## Small molecules detected by negative-mode LC-MS in fasting blood of adolescents without PCOS

Blood was drawn into EDTA tubes from adolescents without polycystic ovary syndrome (PCOS) who served as controls in a study of insulin action. These samples were taken at baseline, before an insulin clamp. Metabolites were profiled by untargeted reversed-phase LC-MS in negative ion mode, which favours acids such as free fatty acids, organic acids and bile acids.

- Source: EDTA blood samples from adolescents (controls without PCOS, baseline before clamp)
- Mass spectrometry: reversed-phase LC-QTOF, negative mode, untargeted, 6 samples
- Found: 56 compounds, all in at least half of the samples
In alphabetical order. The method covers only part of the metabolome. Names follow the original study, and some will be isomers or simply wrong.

2-Hydroxybutyric acid; 2-Hydroxyisobutyric acid; 3-(4-Hydroxyphenyl)lactic acid; 3-Methyl-2-oxopentanoic acid; 3-Methylxanthine; 4-Methyl-2-oxopentanoic acid; 4-Pyridoxic acid; 5-Hydroxytryptophan; Adipic acid; Arachidic acid; Arachidonic acid; Behenic acid; Dehydroascorbic acid; Dehydroepiandrosterone sulfate; Deoxycholic acid: seen in 4 of 6; Deoxyuridine; Docosahexaenoic acid; Erucic acid; FA 20:1; Heptadecanoic acid; Hippuric acid; Histidine; Hypoxanthine.
Isocitric acid; Isoleucine; Kynurenine; Lauric acid; Linoleic acid; LPE 18:0; Lysine: seen in 5 of 6; Malic acid: seen in 5 of 6; Myristic acid; Myristoleic acid; N-Acetylalanine; N-Acetylmethionine; Nervonic acid; Oleic acid; Palmitic acid; Palmitoleic acid; Pantothenic acid; Phenylalanine; Phytanic acid; Pyroglutamic acid: seen in 5 of 6; S-Adenosylhomocysteine; Stearic acid; Succinic acid.
Theophylline: seen in 5 of 6; trans-Aconitic acid; Tricosanoic acid; Tridecanoic acid; Tryptophan; Tyrosine; Uric acid; Uridine; Valine; Xanthine.

Long-chain free fatty acids, amino acids, citric acid cycle intermediates and purine breakdown products make up much of the list, as expected for circulating blood. Caffeine metabolites such as theophylline and 3-methylxanthine, and diet-derived compounds such as hippuric and phytanic acid, reflect what the participants consumed.